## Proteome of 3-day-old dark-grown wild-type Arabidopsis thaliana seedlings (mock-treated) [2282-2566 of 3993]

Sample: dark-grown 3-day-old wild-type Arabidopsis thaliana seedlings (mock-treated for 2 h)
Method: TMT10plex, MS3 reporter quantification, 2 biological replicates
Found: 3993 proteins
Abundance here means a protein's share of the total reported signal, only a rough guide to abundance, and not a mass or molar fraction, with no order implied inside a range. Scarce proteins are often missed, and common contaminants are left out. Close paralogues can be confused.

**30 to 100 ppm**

| symbol | accession | protein name |
| --- | --- | --- |
| 3BETAHSD/D1 | Q9FX01 | 3beta-hydroxysteroid-dehydrogenase/decarboxylase isoform 1 |
| AAE17 | F4KBF3 | Probable acyl-activating enzyme 17, peroxisomal |
| ABCG37 | Q9LFH0 | ABC transporter G family member 37 |
| ACA11 | Q9M2L4 | Putative calcium-transporting ATPase 11, plasma membrane-type |
| ACCT1 | Q9FIK7 | Acetyl-CoA acetyltransferase 1 |
| AGAL1 | Q9FT97 | Alpha-galactosidase 1 |
| AGO4 | Q9ZVD5 | Protein argonaute 4 |
| AGP31 | Q9FZA2 | Non-classical arabinogalactan protein 31 |
| AHP1 | Q9ZNV9 | Histidine-containing phosphotransfer protein 1 |
| AK1 | Q9LYU8 | Aspartokinase 1, chloroplastic |
| AKR4C11 | Q9M338 | Aldo-keto reductase family 4 member C11 |
| ALIS3 | Q9SLK2 | ALA-interacting subunit 3 |
| ALPHA-ADR/ALPHAC-AD | Q8LPL6 | AP-2 complex subunit alpha-1 |
| APUM24 | Q9LRZ3 | Pumilio homolog 24 |
| APY2 | Q9SPM5 | Apyrase 2 |
| ARR1 | Q940D0 | Two-component response regulator ARR1 |
| ASN2 | Q9LV77 | Asparagine synthetase [glutamine-hydrolyzing] 2 |
| At1g01630 | AT1G01630 | Sec14p-like phosphatidylinositol transfer family protein |
| AT1G04130.1 | AT1G04130.1 | Tetratricopeptide repeat (TPR)-like superfamily protein |
| At1g05070 | AT1G05070 | Protein of unknown function (DUF1068) |
| At1g07360 | Q9LNV5 | Zinc finger CCCH domain-containing protein 4 |
| At1g10580 | AT1G10580 | Transducin/WD40 repeat-like superfamily protein |
| At1g16000 | AT1G16000 | unknown protein |
| At1g16730 | AT1G16730 | unknown protein 6 |
| At1g19370 | AT1G19370 | unknown protein |
| At1g21660 | AT1G21660 | Chaperone DnaJ-domain superfamily protein |
| At1g27530 | Q9SXC8 | Ubiquitin-fold modifier-conjugating enzyme 1 |
| At1g43860 | AT1G43860 | sequence-specific DNA binding transcription factors |
| At1g48990 | AT1G48990 | Oleosin family protein |
| At1g49140 | Q9M9B4 | NADH dehydrogenase [ubiquinone] 1 beta subcomplex subunit 10-A |
| At1g52780 | AT1G52780 | Protein of unknown function (DUF2921) |
| At1g55090 | Q9C723 | Glutamine-dependent NAD(+) synthetase |
| AT1G55840 | AT1G55840 | Sec14p-like phosphatidylinositol transfer family protein |
| At1g56190 | P50318 | Phosphoglycerate kinase 2, chloroplastic |
| At1g60690 | O22707 | Probable aldo-keto reductase 3 |
| At1g62640 | P49243 | Beta-ketoacyl-[acyl-carrier-protein] synthase III, chloroplastic |
| AT1G63610 | AT1G63610 | unknown protein |
| At1g65020 | AT1G65020 | FUNCTIONS IN: molecular_function unknown |
| At1g67360 | Q9FYF7 | REF/SRPP-like protein At1g67360 |
| At1g68300 | AT1G68300 | Adenine nucleotide alpha hydrolases-like superfamily protein |
| AT1G70200.1 | AT1G70200.1 | RNA-binding (RRM/RBD/RNP motifs) family protein |
| At1g71950 | AT1G71950 | Proteinase inhibitor, propeptide |
| AT1G72880 | AT1G72880 | Survival protein SurE-like phosphatase/nucleotidase |
| At1g74320 | Q8L518 | Probable choline kinase 2 |
| At1g75220 | Q9FRL3 | Sugar transporter ERD6-like 6 |
| At1g80270 | Q9C977 | Pentatricopeptide repeat-containing protein At1g80270, mitochondrial |
| At2g01410 | AT2G01410 | NHL domain-containing protein |
| AT2G04690 | AT2G04690 | Pyridoxamine 5-phosphate oxidase family protein |
| At2g22400 | AT2G22400 | S-adenosyl-L-methionine-dependent methyltransferases superfamily protein |
| At2g25830 | O82314 | Probable transcriptional regulatory protein At2g25830 |
| At2g28450 | Q8L7S3 | Zinc finger CCCH domain-containing protein 24 |
| At2g29300/At2g29320/At1g07440/… | Q42182 | Tropinone reductase homolog At2g29300 |
| At2g30105 | P0C895 | LRR repeats and ubiquitin-like domain-containing protein At2g30105 |
| At2g31740 | AT2G31740 | S-adenosyl-L-methionine-dependent methyltransferases superfamily protein |
| At2g33220/MEE4 | O49313 | NADH dehydrogenase [ubiquinone] 1 alpha subcomplex subunit 13-B |
| At2g36290 | AT2G36290 | alpha/beta-Hydrolases superfamily protein |
| At2g45060 | AT2G45060 | Alanine-tRNA ligase |
| At2g45180 | AT2G45180 | Bifunctional inhibitor/lipid-transfer protein/seed storage 2S albumin superfamily protein |
| At2g46140 | O82355 | Desiccation-related protein At2g46140 |
| AT3G01930 | AT3G01930 | Major facilitator superfamily protein |
| At3g03060 | AT3G03060 | P-loop containing nucleoside triphosphate hydrolases superfamily protein |
| At3g04600 | Q9SR15 | Tryptophan--tRNA ligase, cytoplasmic |
| At3g07170 | AT3G07170 | Sterile alpha motif (SAM) domain-containing protein |
| AT3G13200.1 | AT3G13200.1 | Cwf15 / Cwc15 cell cycle control family protein |
| AT3G19010 | AT3G19010 | 2-oxoglutarate (2OG) and Fe(II)-dependent oxygenase superfamily protein |
| AT3G23570.1 | AT3G23570.1 | alpha/beta-Hydrolases superfamily protein |
| At3g26560 | Q38953 | Probable pre-mRNA-splicing factor ATP-dependent RNA helicase DEAH5 |
| At3g26770 | AT3G26770 | NAD(P)-binding Rossmann-fold superfamily protein |
| At3g27390 | Q8GUM4 | Uncharacterized membrane protein At3g27390 |
| At3g28720 | AT3G28720 | unknown protein |
| AT3G44100.1 | AT3G44100.1 | MD-2-related lipid recognition domain-containing protein |
| AT3G55220.1 | AT3G55220.1 | Cleavage and polyadenylation specificity factor (CPSF) A subunit protein |
| At3g58600 | AT3G58600 | Adaptin ear-binding coat-associated protein 1 NECAP-1 |
| AT3G62000 | AT3G62000 | S-adenosyl-L-methionine-dependent methyltransferases superfamily protein |
| At4g05150 | AT4G05150 | Octicosapeptide/Phox/Bem1p family protein |
| AT4G10750.1 | AT4G10750.1 | Phosphoenolpyruvate carboxylase family protein |
| At4g11040 | Q9T010 | Probable protein phosphatase 2C 54 |
| At4g11860 | AT4G11860 | Protein of unknown function (DUF544) |
| AT4G13350 | AT4G13350 | NSP (nuclear shuttle protein)-interacting GTPase |
| AT4G16450.2 | AT4G16450.2 | unknown protein |
| At4g17085 | AT4G17085 | Putative membrane lipoprotein |
| AT4G19150 | AT4G19150 | Ankyrin repeat family protein |
| At4g23560/At4g09740 | Q9SUS0 | Endoglucanase 20 |
| AT4G30996.1 | AT4G30996.1 | Protein of unknown function (DUF1068) |
| At4g32610 | AT4G32610 | copper ion binding |
| At4g33760 | F4JJT9 | Aspartate--tRNA ligase, chloroplastic/mitochondrial |
| AT4G37550 | AT4G37550 | Acetamidase/Formamidase family protein |
| At5g11230 | Q9LFN3 | Probable sugar phosphate/phosphate translocator At5g11230 |
| At5g11340 | AT5G11340 | Acyl-CoA N-acyltransferases (NAT) superfamily protein |
| At5g11770 | Q42577 | NADH dehydrogenase [ubiquinone] iron-sulfur protein 7, mitochondrial |
| At5g12410 | AT5G12410 | THUMP domain-containing protein |
| AT5G14290 | AT5G14290 | Mitochondrial ribosomal protein L37 |
| AT5G15320 | AT5G15320 | unknown protein |
| At5g15810 | Q9LFU5 | tRNA (guanine(26)-N(2))-dimethyltransferase 1 |
| At5g15980 | Q8LPF1 | Small ribosomal subunit protein mS81 (rPPR8) |
| AT5G19130 | AT5G19130 | GPI transamidase component family protein / Gaa1-like family protein |
| At5g25940 | AT5G25940 | early nodulin-related |
| At5g27430 | Q53YF3 | Signal peptidase complex subunit 3B |
| AT5G35430.1 | AT5G35430.1 | Tetratricopeptide repeat (TPR)-like superfamily protein |
| At5g38890 | AT5G38890 | Nucleic acid-binding, OB-fold-like protein |
| AT5G42770 | AT5G42770 | Maf-like protein |
| At5g44440 | Q9FI21 | Berberine bridge enzyme-like 28 |
| At5g47890 | Q9FIJ2 | NADH dehydrogenase [ubiquinone] 1 alpha subcomplex subunit 2 |
| At5g51840 | AT5G51840 | unknown protein |
| At5g52180 | AT5G52180 | LOCATED IN: endomembrane system |
| AT5G55610 | AT5G55610 | unknown protein |
| At5g56900 | Q84WU9 | Zinc finger CCCH domain-containing protein 64 |
| At5g57330 | AT5G57330 | Galactose mutarotase-like superfamily protein |
| AT5G58190 | AT5G58190 | evolutionarily conserved C-terminal region 10 |
| At5g59870 | Q9FJE8 | Probable histone H2A.7 |
| At5g64030 | Q8L7V3 | Probable methyltransferase PMT26 |
| AT5G64130 | AT5G64130 | cAMP-regulated phosphoprotein 19-related protein |
| AT5G66860.1 | AT5G66860.1 | Ribosomal protein L25/Gln-tRNA synthetase, anti-codon-binding domain |
| ATP23 | Q9SRP6 | Mitochondrial inner membrane protease ATP23 |
| ATR2 | Q9SUM3 | NADPH--cytochrome P450 reductase 2 |
| BGAL1 | Q9SCW1 | Beta-galactosidase 1 |
| BGAL6 | Q9FFN4 | Beta-galactosidase 6 |
| C/VIF2 | O49603 | Cell wall / vacuolar inhibitor of fructosidase 2 |
| CCR1 | Q9S9N9 | Cinnamoyl-CoA reductase 1 |
| CCT6A | Q9M888 | T-complex protein 1 subunit zeta 1 |
| CEP2 | Q9STL4 | KDEL-tailed cysteine endopeptidase CEP2 |
| CER1 | F4HVY0 | Very-long-chain aldehyde decarbonylase CER1 |
| CGR3 | Q0WPN7 | Probable pectin methylesterase CGR3 |
| CHLP | Q9CA67 | Geranylgeranyl diphosphate reductase, chloroplastic |
| CKA4 | O64816 | Casein kinase II subunit alpha-4, chloroplastic |
| CLPP5 | Q9S834 | ATP-dependent Clp protease proteolytic subunit 5, chloroplastic |
| COB | Q94KT8 | Protein COBRA |
| COG5 | Q9C9V9 | Conserved oligomeric Golgi complex subunit 5 |
| COX2 | P93285 | Cytochrome c oxidase subunit 2 |
| CPA | Q8VYF5 | N-carbamoylputrescine amidase |
| CPK9 | Q38868 | Calcium-dependent protein kinase 9 |
| CSN3 | Q8W575 | COP9 signalosome complex subunit 3 |
| CYP19-4 | Q8LDP4 | Peptidyl-prolyl cis-trans isomerase CYP19-4 |
| CYP73A5 | P92994 | Trans-cinnamate 4-monooxygenase |
| DHFS | F4JYE9 | Dihydrofolate synthetase |
| DHS2 | Q00218 | Phospho-2-dehydro-3-deoxyheptonate aldolase 2, chloroplastic |
| DJA6 | Q9SJZ7 | Chaperone protein dnaJ A6, chloroplastic |
| ECH2 | Q8VYI3 | Enoyl-CoA hydratase 2, peroxisomal |
| EDD1 | Q8L785 | Glycine--tRNA ligase, chloroplastic/mitochondrial 2 |
| EHD1/EHD2 | Q94CF0 | EH domain-containing protein 1 |
| EIF2B | Q41969 | Eukaryotic translation initiation factor 2 subunit beta |
| ERD6 | O04036 | Sugar transporter ERD6 |
| EXO70A1 | Q9LZD3 | Exocyst complex component EXO70A1 |
| FEY | F4JJR8 | Dehydrogenase/reductase SDR family member FEY |
| FIS1A | Q9M1J1 | Mitochondrial fission 1 protein A |
| FKBP20-1 | Q9M2S7 | Peptidyl-prolyl cis-trans isomerase FKBP20-1 |
| FKBP42 | Q9LDC0 | Peptidyl-prolyl cis-trans isomerase FKBP42 |
| FLA7 | Q9SJ81 | Fasciclin-like arabinogalactan protein 7 |
| FTSZ2-1 | O82533 | Cell division protein FtsZ homolog 2-1, chloroplastic |
| GAUT9 | Q9FWA4 | Probable galacturonosyltransferase 9 |
| GC1 | Q8S8N9 | Golgin candidate 1 |
| GET3A | Q949M9 | ATPase GET3A |
| GIF1 | Q8L8A5 | GRF1-interacting factor 1 |
| GLO5 | O49506 | Glycolate oxidase 3 |
| GLTP1 | O22797 | Glycolipid transfer protein 1 |
| GPP2 | Q8VZP1 | (DL)-glycerol-3-phosphatase 2 |
| GPX8 | Q8LBU2 | Probable glutathione peroxidase 8 |
| GRXS15 | Q8LBK6 | Monothiol glutaredoxin-S15, mitochondrial |
| GSTT1/GSTT3/GSTT2 | Q9ZRT5 | Glutathione S-transferase T1 |
| GSTU1 | Q9ZW30 | Glutathione S-transferase U1 |
| GSTU24 | Q9SHH6 | Glutathione S-transferase U24 |
| GSTZ1 | Q9ZVQ3 | Glutathione S-transferase Z1 |
| HDA19 | O22446 | Histone deacetylase 19 |
| HIPP25 | O49613 | Heavy metal-associated isoprenylated plant protein 25 |
| HNL | Q9LFT6 | Alpha-hydroxynitrile lyase |
| HSP90-4 | O03986 | Heat shock protein 90-4 |
| IDH6 | Q8LG77 | Isocitrate dehydrogenase [NAD] catalytic subunit 6, mitochondrial |
| IMPA1 | Q96321 | Importin subunit alpha-1 |
| IP5P15 | Q84W55 | Type II inositol polyphosphate 5-phosphatase 15 |
| IPK2a | Q9LY23 | Inositol polyphosphate multikinase alpha |
| IPSP | F4KI56 | Metal-independent phosphoserine phosphatase |
| IQD2 | Q93ZH7 | Protein IQ-DOMAIN 2 |
| ISPH | Q94B35 | 4-hydroxy-3-methylbut-2-enyl diphosphate reductase, chloroplastic |
| JAL41 | Q9FGC5 | Jacalin-related lectin 41 |
| KIN10 | Q38997 | SNF1-related protein kinase catalytic subunit alpha KIN10 |
| KIN14M | P46864 | Kinesin-like protein KIN-14M |
| LFNR2 | Q8W493 | Ferredoxin--NADP reductase, leaf isozyme 2, chloroplastic |
| LHT1 | Q9FKS8 | Lysine histidine transporter 1 |
| LSM4 | F4K4E3 | Sm-like protein LSM4 |
| LYSA2 | Q94A94 | Diaminopimelate decarboxylase 2, chloroplastic |
| MENB | Q8GYN9 | 1,4-dihydroxy-2-naphthoyl-CoA synthase, peroxisomal |
| MKK2/MKK1 | Q9S7U9 | Mitogen-activated protein kinase kinase 2 |
| MOCS2 | O22827 | Molybdopterin synthase catalytic subunit |
| MORF2 | O22793 | Multiple organellar RNA editing factor 2, chloroplastic |
| MOS1 | Q9SB63 | Protein MODIFIER OF SNC1 1 |
| MPK17 | Q84M93 | Mitogen-activated protein kinase 17 |
| MPK6 | Q39026 | Mitogen-activated protein kinase 6 |
| MSRB2 | Q9C5C8 | Peptide methionine sulfoxide reductase B2, chloroplastic |
| MSRB7/MSRB8 | Q8VY86 | Peptide methionine sulfoxide reductase B7 |
| MT2B | Q38805 | Metallothionein-like protein 2B |
| NCER1 | F4HQM3 | Neutral ceramidase 1 |
| NDT2 | Q8RWA5 | Nicotinamide adenine dinucleotide transporter 2, mitochondrial |
| NFD3 | Q8VZT8 | Small ribosomal subunit protein uS11m |
| NIT3 | P46010 | Nitrilase 3 |
| NRP1 | Q9ZQ80 | Nodulin-related protein 1 |
| NRPB5A | O81098 | DNA-directed RNA polymerases II and IV subunit 5A |
| NTR2/NTR1 | Q39242 | Thioredoxin reductase 2 |
| NTRC | O22229 | NADPH-dependent thioredoxin reductase 3 |
| NUA | A4GSN8 | Nuclear-pore anchor |
| NUP1 | Q9CAF4 | Nuclear pore complex protein NUP1 |
| NUP62 | Q8L7F7 | Nuclear pore complex protein NUP62 |
| OVA4 | Q8RXE9 | Tryptophan--tRNA ligase, chloroplastic/mitochondrial |
| OVA6 | Q9FYR6 | Proline--tRNA ligase, chloroplastic/mitochondrial |
| PAA2 | O81147 | Proteasome subunit alpha type-6-B |
| PABN1 | Q93VI4 | Polyadenylate-binding protein 1 |
| PAT1 | Q02166 | Anthranilate phosphoribosyltransferase, chloroplastic |
| PBG1 | Q7DLR9 | Proteasome subunit beta type-4 |
| PDF1A | Q9FV53 | Peptide deformylase 1A, chloroplastic/mitochondrial |
| PDF2.2 | Q39182 | Defensin-like protein 2 |
| PDIL2-2 | Q9MAU6 | Protein disulfide-isomerase like 2-2 |
| PER27 | Q43735 | Peroxidase 27 |
| PER35 | Q96510 | Peroxidase 35 |
| PER44 | Q93V93 | Peroxidase 44 |
| PEX7 | Q9XF57 | Peroxisome biogenesis protein 7 |
| PHB6 | Q9SIL6 | Prohibitin-6, mitochondrial |
| PIP | P93732 | Proline iminopeptidase |
| PMDH2 | Q9ZP05 | Malate dehydrogenase 2, peroxisomal |
| PME34 | Q9M3B0 | Probable pectinesterase/pectinesterase inhibitor 34 |
| POT3 | Q9FE38 | Potassium transporter 3 |
| PPOX1 | P55826 | Protoporphyrinogen oxidase 1, chloroplastic |
| PSAE1 | Q9S831 | Photosystem I reaction center subunit IV A, chloroplastic |
| PTI11 | Q8H1G6 | PTI1-like tyrosine-protein kinase 1 |
| PTP1 | O82656 | Protein-tyrosine-phosphatase PTP1 |
| PUR7 | P38025 | Phosphoribosylaminoimidazole-succinocarboxamide synthase, chloroplastic |
| PUX13 | Q9C5G7 | Plant UBX domain-containing protein 13 |
| PUX9 | Q4V3D3 | Plant UBX domain-containing protein 9 |
| RABB1B | Q38922 | Ras-related protein RABB1b |
| RD19A/RD19B/RD19C | P43296 | Cysteine protease RD19A |
| RER1B | O48671 | Protein RER1B |
| RER1C | Q9ZWI7 | Protein RER1C |
| RH3 | Q8L7S8 | DEAD-box ATP-dependent RNA helicase 3, chloroplastic |
| RIN1 | Q9FMR9 | RuvB-like protein 1 |
| RPL14A | Q9SIM4 | Large ribosomal subunit protein eL14z |
| rpl16 | P56793 | Large ribosomal subunit protein uL16c |
| RPL26B | Q9FJX2 | Large ribosomal subunit protein uL24y |
| RPL6 | O23049 | Large ribosomal subunit protein uL6c |
| RPL7A | Q9SAI5 | Large ribosomal subunit protein uL30z |
| RPL9D | Q9SZX9 | Large ribosomal subunit protein uL6x |
| RPN13 | O48726 | 26S proteasome regulatory subunit RPN13 |
| RPN1B | Q6XJG8 | 26S proteasome non-ATPase regulatory subunit 2 homolog B |
| RPS16B | Q9M8X9 | Small ribosomal subunit protein uS9y |
| rps2 | P56797 | Small ribosomal subunit protein uS2c |
| RPS20 | Q9ASV6 | Small ribosomal subunit protein bS20c |
| RPS25B | Q9SIK2 | Small ribosomal subunit protein eS25y |
| RPS5B | P51427 | Small ribosomal subunit protein uS7y |
| rps7-A | P61841 | Small ribosomal subunit protein uS7cz/uS7cy |
| RRP6L2 | A9LLI7 | Protein RRP6-like 2 |
| RTNLB2 | Q9SUT9 | Reticulon-like protein B2 |
| S-ACP-DES6 | Q84VY3 | Stearoyl-[acyl-carrier-protein] 9-desaturase 6, chloroplastic |
| SAD2 | F4IRR2 | Importin beta-like SAD2 |
| SBP1 | O23264 | Selenium-binding protein 1 |
| SCD1 | Q8RXA7 | DENN domain and WD repeat-containing protein SCD1 |
| SCPL1/SCPL2 | Q8RWJ6 | Serine carboxypeptidase-like 1 |
| SDH6 | Q941A6 | Succinate dehydrogenase subunit 6, mitochondrial |
| SGPP | Q9ZVJ5 | Haloacid dehalogenase-like hydrolase domain-containing protein Sgpp |
| SHM3 | Q94JQ3 | Serine hydroxymethyltransferase 3, chloroplastic |
| SKIP | O80653 | SNW/SKI-interacting protein |
| SMC3 | Q56YN8 | Structural maintenance of chromosomes protein 3 |
| SNL3/SNL4 | O48686 | Paired amphipathic helix protein Sin3-like 3 |
| STP1 | P23586 | Sugar transport protein 1 |
| STP4 | Q39228 | Sugar transport protein 4 |
| STR4 | Q9M158 | Rhodanese-like domain-containing protein 4, chloroplastic |
| SYP32 | Q9LK09 | Syntaxin-32 |
| THAS1 | Q9FI37 | Thalianol synthase 1 |
| TIC | Q94KE2 | Protein TIME FOR COFFEE |
| TIF4A-3 | Q9CAI7 | Eukaryotic initiation factor 4A-3 |
| TMK4 | Q9LK43 | Receptor-like kinase TMK4 |
| TPK1/TPK2 | B9DGU7 | Thiamine pyrophosphokinase 1 |
| TRM112A | Q8LFJ5 | Multifunctional methyltransferase subunit TRM112 homolog A |
| TSA1 | Q42529 | Tryptophan synthase alpha chain, chloroplastic |
| TSB2 | P25269 | Tryptophan synthase beta chain 2, chloroplastic |
| TSPO | O82245 | Translocator protein homolog |
| UBA2C | Q9LKA4 | UBP1-associated protein 2C |
| UBL5 | Q9FGZ9 | Ubiquitin-like protein 5 |
| UBP24 | Q9FPS3 | Ubiquitin carboxyl-terminal hydrolase 24 |
| URGT3 | Q9FIH5 | UDP-rhamnose/UDP-galactose transporter 3 |
| UXS2 | Q9LZI2 | UDP-glucuronic acid decarboxylase 2 |
| UXS5/UXS6 | Q9SN95 | UDP-glucuronic acid decarboxylase 5 |
| VPS2.1 | Q9SKI2 | Vacuolar protein sorting-associated protein 2 homolog 1 |
| VPS25 | Q8VZC9 | Vacuolar protein sorting-associated protein 25 |
| XCP2 | Q9LM66 | Cysteine protease XCP2 |
| XTH14 | Q9ZSU4 | Xyloglucan endotransglucosylase/hydrolase protein 14 |
| Y14 | F4I9J7 | RNA-binding protein Y14 |
| YCF54 | Q9LVM3 | Protein YCF54, chloroplastic |
| ZEU1 | Q0WW55 | Thymidylate kinase |